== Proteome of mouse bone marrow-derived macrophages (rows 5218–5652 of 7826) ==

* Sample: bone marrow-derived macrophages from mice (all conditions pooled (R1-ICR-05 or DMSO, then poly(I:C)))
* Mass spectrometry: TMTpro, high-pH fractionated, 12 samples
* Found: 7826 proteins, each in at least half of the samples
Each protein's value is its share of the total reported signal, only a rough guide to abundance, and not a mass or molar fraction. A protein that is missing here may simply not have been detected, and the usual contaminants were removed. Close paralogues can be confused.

rank	gene name	accession	abundance (ppm)
5218	Cuedc2	Q9CXX9	31
5219	Gabpb2	P81069	31
5220	Tgfbr1	Q64729	31
5221	Ube2c	Q9D1C1	31
5222	Khnyn	Q80U38	31
5223	Ccm2	Q8K2Y9	31
5224	Knstrn	Q9D9Z1	31
5225	Lpgat1	Q91YX5	31
5226	Pan3	Q640Q5	31
5227	Mrfap1	Q9CQL7	31
5228	Tyw1	Q8BJM7	31
5229	Slc38a1	Q8K2P7	31
5230	Endog	O08600	31
5231	Exosc1	Q9DAA6	31
5232	Tbc1d4	Q8BYJ6	31
5233	Tapbpl	Q8VD31	31
5234	Galnt4	O08832	31
5235	Exosc5	Q9CRA8	31
5236	Crip2	Q9DCT8	31
5237	Ctnnd2	O35927	31
5238	Plpp3	Q99JY8	31
5239	Nubpl	Q9CWD8	31
5240	Alg9	Q8VDI9	31
5241	Lair1	Q8BG84	31
5242	Tfeb	Q9R210	31
5243	Dcaf6	Q9DC22	30
5244	Plch2	A2AP18	30
5245	Fam177a1	Q8BR63	30
5246	Rhob	P62746	30
5247	Nkap	Q9D0F4	30
5248	Fkbp11	Q9D1M7	30
5249	Ankrd27	Q3UMR0	30
5250	Mindy2	Q6PDI6	30
5251	Rbms2	Q8VC70	30
5252	Upp1	P52624	30
5253	Aplp2	Q06335	30
5254	Cdh1	P09803	30
5255	Fcgrt	Q61559	30
5256	Nudt4	Q8R2U6	30
5257	Ube2s	Q921J4	30
5258	Otud5	Q3U2S4	30
5259	Tln2	Q71LX4	30
5260	Smg6	P61406	30
5261	Tmem131	O70472	30
5262	Znf281	Q99LI5	30
5263	Wipi2	Q80W47	30
5264	Qsox2	Q3TMX7	30
5265	Stard5	Q9EPQ7	30
5266	Reep3	Q99KK1	30
5267	Chmp1b1	Q99LU0	30
5268	Ice1	E9Q286	30
5269	Polk	Q9QUG2	30
5270	Tm7sf2	Q71KT5	30
5271	Dph1	Q5NCQ5	30
5272	Ppp3cb	P48453	30
5273	Rabepk	Q8VCH5	30
5274	Atr	Q9JKK8	30
5275	Atp6ap1	Q9R1Q9	30
5276	Odf2	A3KGV1	30
5277	Tmem68	Q9D850	30
5278	Llph	Q9D945	30
5279	Dgka	O88673	30
5280	Hras	Q61411	30
5281	Mpc1	P63030	30
5282	Fam234a	Q8C0Z1	30
5283	Cdc20	Q9JJ66	30
5284	Ccnd1	P25322	30
5285	Gna11	P21278	30
5286	Arl15	Q8BGR6	30
5287	Gnl3l	Q6PGG6	30
5288	Arl4c	P61208	30
5289	Ankrd11	E9Q4F7	30
5290	Mier1	Q5UAK0	30
5291	Lamb2	Q61292	30
5292	Azi2	Q9QYP6	30
5293	Ppp1r37	Q8BKR5	30
5294	Maob	Q8BW75	30
5295	Avl9	Q80U56	30
5296	Ptpmt1	Q66GT5	30
5297	Nrm	Q8VC65	30
5298	Dnase1l1	Q9D7J6	30
5299	Cdan1	Q8CC12	30
5300	Mvb12a	Q78HU3	30
5301	Nlrp1a	Q2LKU9	30
5302	Rap2c	Q8BU31	30
5303	Cep128	Q8BI22	30
5304	Fkbpl	O35450	30
5305	Alkbh3	Q8K1E6	30
5306	Cd86	P42082	30
5307	Sypl1	O09117	30
5308	Eef1akmt1	Q9CY45	29
5309	Per1	O35973	29
5310	Ndufb3	Q9CQZ6	29
5311	Hacd2	Q9D3B1	29
5312	Nfkbib	Q60778	29
5313	Crtc3	Q91X84	29
5314	Alkbh7	Q9D6Z0	29
5315	Ube2e1	P52482	29
5316	Shkbp1	Q6P7W2	29
5317	Prph	P15331	29
5318	Ndufb6	Q3UIU2	29
5319	Gon4l	Q9DB00	29
5320	Eef1akmt2	Q9D853	29
5321	Mapkap1	Q8BKH7	29
5322	H2-Aa	P14438	29
5323	Paxip1	Q6NZQ4	29
5324	R3hdm2	Q80TM6	29
5325	Rab29	Q91YQ1	29
5326	Spin1	Q61142	29
5327	Elp6	Q8BK75	29
5328	Bfar	Q8R079	29
5329	Vps37a	Q8CHS8	29
5330	Stk11	Q9WTK7	29
5331	Snrnp27	Q8K194	29
5332	Fosl2	P47930	29
5333	Cd151	O35566	29
5334	Ppp2r5b	Q6PD28	29
5335	Tmem167a	Q9CR64	29
5336	Derpc	P0CG14	29
5337	Gstm2	P15626	29
5338	Pithd1	Q8BWR2	29
5339	Ints5	Q8CHT3	29
5340	Ptk7	Q8BKG3	29
5341	Tjap1	Q9DCD5	29
5342	Actr1b	Q8R5C5	29
5343	F8a1	Q00558	29
5344	Pdgfrb	P05622	29
5345	Tacc2	Q9JJG0	29
5346	Chchd4	Q8VEA4	29
5347	Cep43	Q66JX5	29
5348	Mrc2	Q64449	29
5349	Crtc2	Q3U182	29
5350	Wrnip1	Q91XU0	29
5351	Ssh2	Q5SW75	29
5352	Rabl3	Q9D4V7	29
5353	Mob3a	Q8BSU7	29
5354	Bicra	F8VPZ9	29
5355	Rpp38	Q80UU2	29
5356	Zdhhc5	Q8VDZ4	29
5357	Ap5m1	Q8BJ63	29
5358	Cd300lf	Q6SJQ7	29
5359	Fbxo11	Q7TPD1	29
5360	Erg28	Q9ERY9	29
5361	Sin3b	Q62141	29
5362	Arpp19	P56212	29
5363	Dhx57	Q6P5D3	29
5364	Taf1	Q80UV9	29
5365	Terf1	P70371	29
5366	Gtf2a1	Q99PM3	29
5367	Nudt16l1	Q8VHN8	29
5368	Bcl2l11	O54918	28
5369	Cnn3	Q9DAW9	28
5370	Pyroxd1	Q3TMV7	28
5371	Bet1l	O35153	28
5372	Ubac1	Q8VDI7	28
5373	Dclk1	Q9JLM8	28
5374	Ypel5	P62700	28
5375	Ndufaf5	A2APY7	28
5376	Nlrc4	Q3UP24	28
5377	Fut8	Q9WTS2	28
5378	Ptcd1	Q8C2E4	28
5379	Dennd1b	Q3U1T9	28
5380	Rab23	P35288	28
5381	Atg101	Q9D8Z6	28
5382	Dusp23	Q6NT99	28
5383	Trappc2	Q9CQP2	28
5384	Mrpl48	Q8JZS9	28
5385	Stat4	P42228	28
5386	Derl1	Q99J56	28
5387	Mkrn1	Q9QXP6	28
5388	Ppt2	O35448	28
5389	Timm17b	Q9Z0V7	28
5390	Orc3	Q9JK30	28
5391	Vamp3	P63024	28
5392	Tcf25	Q8R3L2	28
5393	Urgcp	Q5NCI0	28
5394	Fam219a	Q9D772	28
5395	Bmal1	Q9WTL8	28
5396	Gmeb2	P58929	28
5397	Fah	P35505	28
5398	Rabggtb	P53612	28
5399	Hif1an	Q8BLR9	28
5400	Sdhaf4	Q8BTE0	28
5401	Xiap	Q60989	28
5402	Hyal1	Q91ZJ9	28
5403	Ankrd54	Q91WK7	28
5404	Cep41	Q99NF3	28
5405	Txnl4b	Q8BUH1	28
5406	Nrros	Q8BMT4	28
5407	Capn15	Q9JLG8	28
5408	Kti12	Q9D1R2	28
5409	Tnfrsf23	Q9ER63	28
5410	Bbx	Q8VBW5	28
5411	Mid1ip1	Q9CQ20	28
5412	Glrx2	Q923X4	28
5413	Gpt2	Q8BGT5	28
5414	Exosc9	Q9JHI7	28
5415	Borcs6	Q9D6W8	28
5416	Bud23	Q9CY21	28
5417	Rad51	Q08297	28
5418	Dnajc25	A2ALW5	28
5419	Aplf	Q9D842	28
5420	Pnpla8	Q8K1N1	28
5421	Srxn1	Q9D975	28
5422	Nsmaf	O35242	28
5423	Alkbh6	Q8K2U2	28
5424	Pex10	B1AUE5	28
5425	Fez2	Q6TYB5	28
5426	Mrpl32	Q9DCI9	28
5427	Cox16	Q9CR63	28
5428	Prkd3	Q8K1Y2	28
5429	Rps6kb1	Q8BSK8	28
5430	Vma21	Q78T54	27
5431	Znhit6	Q3UFB2	27
5432	Trmt10a	Q8C1Z8	27
5433	Ofd1	Q80Z25	27
5434	Mapk8	Q91Y86	27
5435	Ciao2a	Q9DCL2	27
5436	Actr3b	Q641P0	27
5437	Chchd2	Q9D1L0	27
5438	Ube2b	P63147	27
5439	Trit1	Q80UN9	27
5440	Ngly1	Q9JI78	27
5441	Ints6l	Q8BND4	27
5442	Gcsh	Q91WK5	27
5443	Mblac2	Q8BL86	27
5444	Fahd2a	Q3TC72	27
5445	Tbc1d9	Q3UYK3	27
5446	Kctd5	Q8VC57	27
5447	Atp13a3	Q5XF89	27
5448	Slc17a5	Q8BN82	27
5449	Yeats4	Q9CR11	27
5450	Mrpl54	Q9CPW3	27
5451	Ube2q2	Q8K2Z8	27
5452	Srebf2	Q3U1N2	27
5453	Mbnl2	Q8C181	27
5454	Slc16a10	Q3U9N9	27
5455	Polr2k	Q63871	27
5456	Snx32	Q80ZJ7	27
5457	Kmt2c	Q8BRH4	27
5458	Rpp25l	Q99JH1	27
5459	Nepro	Q8R2U2	27
5460	Ezh1	P70351	27
5461	Ear2	P97425	27
5462	C5ar1	P30993	27
5463	Ei24	Q61070	27
5464	Mapkapk5	O54992	27
5465	Lpcat4	Q6NVG1	27
5466	Copz2	Q9JHH9	27
5467	Espl1	P60330	27
5468	Aggf1	Q7TN31	27
5469	Dgkh	D3YXJ0	27
5470	Gpatch1	Q9DBM1	27
5471	Foxk2	Q3UCQ1	27
5472	Dtnbp1	Q91WZ8	27
5473	Pusl1	A2ADA5	27
5474	Rxrb	P28704	27
5475	Cib1	Q9Z0F4	27
5476	Dad1	P61804	27
5477	Atf2	P16951	27
5478	Cerk	Q8K4Q7	27
5479	Cab39l	Q9DB16	27
5480	Zfp62	Q8C827	27
5481	Dstyk	Q6XUX1	27
5482	Dpysl3	Q62188	27
5483	Ing1	Q9QXV3	27
5484	Zfand2b	Q91X58	27
5485	Amot	Q8VHG2	27
5486	Bloc1s2	Q9CWG9	27
5487	Elf2	Q9JHC9	27
5488	Pot1	Q91WC1	27
5489	Nxn	P97346	27
5490	Galnt12	Q8BGT9	26
5491	Nmnat1	Q9EPA7	26
5492	Mcat	Q8R3F5	26
5493	B3gnt8	Q8R3I9	26
5494	Mlf2	Q99KX1	26
5495	Lyset	Q8BH26	26
5496	Nsun4	Q9CZ57	26
5497	Wwox	Q91WL8	26
5498	Hemk2	Q6SKR2	26
5499	Mrps21	P58059	26
5500	Runx1	Q03347	26
5501	Rrp36	Q3UFY0	26
5502	Pnkd	Q69ZP3	26
5503	Cep290	Q6A078	26
5504	Tmed8	Q3UHI4	26
5505	Timmdc1	Q8BUY5	26
5506	Uxs1	Q91XL3	26
5507	Ap1s1	P61967	26
5508	Atp2b4	Q6Q477	26
5509	Scrn3	Q3TMH2	26
5510	Pak4	Q8BTW9	26
5511	Mrps17	Q9CQE3	26
5512	Arfgef3	Q3UGY8	26
5513	Foxp1	P58462	26
5514	Tmem260	Q8BMD6	26
5515	Cryzl2	Q3UNZ8	26
5516	Nabp2	Q8R2Y9	26
5517	Slc25a51	Q5HZI9	26
5518	Fcgr3	P08508	26
5519	Serinc1	Q9QZI8	26
5520	Tubgcp4	Q9D4F8	26
5521	Pwwp2b	E9Q9M8	26
5522	Rbpms	Q9WVB0	26
5523	Cd82	P40237	26
5524	Nudt3	Q9JI46	26
5525	Acad10	Q8K370	26
5526	Rnf34	Q99KR6	26
5527	Ccl2	P10148	26
5528	Ttc14	Q9CSP9	26
5529	Rlim	Q9WTV7	26
5530	Emc6	Q9CQW0	26
5531	Abhd15	Q5F2F2	26
5532	Mmab	Q9D273	26
5533	Gpr89	Q8BS95	26
5534	Pole4	Q9CQ36	26
5535	Wwc2	Q6NXJ0	26
5536	Ccdc167	Q9D162	26
5537	Ifnar2	O35664	26
5538	Hspb1	P14602	26
5539	Phf20	Q8BLG0	26
5540	Nup42	Q8CIC2	26
5541	Stard8	Q8K031	26
5542	Elovl1	Q9JLJ5	26
5543	Trmt61a	Q80XC2	26
5544	Eppk1	Q8R0W0	26
5545	Mrpl43	Q99N89	26
5546	Nsun6	Q7TS68	26
5547	Prune2	Q52KR3	26
5548	Ttf1	Q62187	26
5549	Inip	Q3TXT3	26
5550	Lipt2	Q9D009	26
5551	Txnl4a	P83877	26
5552	Elof1	P60003	26
5553	Rgl2	Q61193	26
5554	Timm8a1	Q9WVA2	26
5555	Pdcd2	P46718	26
5556	Rtn1	Q8K0T0	26
5557	Rpusd4	Q9CWX4	26
5558	Rbbp8	Q80YR6	25
5559	Abl2	Q4JIM5	25
5560	Haghl	Q9DB32	25
5561	Ndufa3	Q9CQ91	25
5562	Itprip	Q3TNL8	25
5563	Bckdhb	Q6P3A8	25
5564	Ankrd40	Q5SUE8	25
5565	Mdm1	Q9D067	25
5566	Abcb1a	P21447	25
5567	Rit1	P70426	25
5568	Ak1	Q9R0Y5	25
5569	Nsmce3	Q9CPR8	25
5570	Wls	Q6DID7	25
5571	Pex16	Q91XC9	25
5572	Fdx2	Q9CPW2	25
5573	Spout1	Q3UHX9	25
5574	Prepl	Q8C167	25
5575	Tbp	P29037	25
5576	Sgo2a	Q7TSY8	25
5577	Acvrl1	Q61288	25
5578	Isca1	Q9D924	25
5579	Flrt2	Q8BLU0	25
5580	Tssc4	Q9JHE7	25
5581	Spty2d1	Q68FG3	25
5582	Tmem263	Q9DAM7	25
5583	Bahd1	Q497V6	25
5584	Lox	P28301	25
5585	Serping1	P97290	25
5586	Mtrfr	Q80VP5	25
5587	Mrpl50	Q8VDT9	25
5588	Pgpep1	Q9ESW8	25
5589	Dhrs11	Q3U0B3	25
5590	Vkorc1l1	Q6TEK5	25
5591	Ago1	Q8CJG1	25
5592	Dennd5a	Q6PAL8	25
5593	Gtf2h4	O70422	25
5594	Scnm1	Q8K136	25
5595	Caap1	Q8VDY9	25
5596	Slc2a6	Q3UDF0	25
5597	Msmo1	Q9CRA4	25
5598	Trappc6a	Q78XR0	25
5599	Npm3	Q9CPP0	25
5600	Bcl2l1	Q64373	25
5601	Fbxl20	Q9CZV8	25
5602	Bcl7b	Q921K9	25
5603	Pmf1	Q9CPV5	25
5604	Ctif	Q6PEE2	25
5605	Mto1	Q923Z3	25
5606	Cep97	Q9CZ62	25
5607	Ess2	O70279	25
5608	Mcfd2	Q8K5B2	25
5609	Fastkd5	Q7TMV3	25
5610	Iba57	Q8CAK1	25
5611	Zbtb11	G5E8B9	25
5612	Gpd1	P13707	25
5613	Maged1	Q9QYH6	25
5614	Klhl11	Q8CE33	25
5615	Pex3	Q9QXY9	25
5616	Fkrp	Q8CG64	25
5617	Stk16	O88697	25
5618	Phka2	Q8BWJ3	25
5619	Gsta4	P24472	25
5620	B3gat3	P58158	25
5621	Tfdp1	Q08639	25
5622	Rsrc2	A2RTL5	25
5623	Gpr108	Q91WD0	25
5624	Etv3	Q8R4Z4	24
5625	Pus7l	Q8CE46	24
5626	Sap130	Q8BIH0	24
5627	Abi2	P62484	24
5628	Rmdn2	Q8BSE0	24
5629	Ostc	Q78XF5	24
5630	Srd5a3	Q9WUP4	24
5631	Ndel1	Q9ERR1	24
5632	Rybp	Q8CCI5	24
5633	Slc25a46	Q9CQS4	24
5634	Med4	Q9CQA5	24
5635	Tgoln1	Q62313	24
5636	Pop4	Q9CR08	24
5637	Nars2	Q8BGV0	24
5638	Chchd1	Q9CQA6	24
5639	Tstd2	Q3U269	24
5640	Itpripl1	A2ASA8	24
5641	Coil	Q5SU73	24
5642	Znf143	O70230	24
5643	Osbpl3	Q9DBS9	24
5644	Stau2	Q8CJ67	24
5645	Polr3e	Q9CZT4	24
5646	Kmt2a	P55200	24
5647	Brip1	Q5SXJ3	24
5648	Rdh12	Q8BYK4	24
5649	Col5a2	Q3U962	24
5650	Szt2	A2A9C3	24
5651	Kptn	Q8VCX6	24
5652	Actr6	Q9D864	24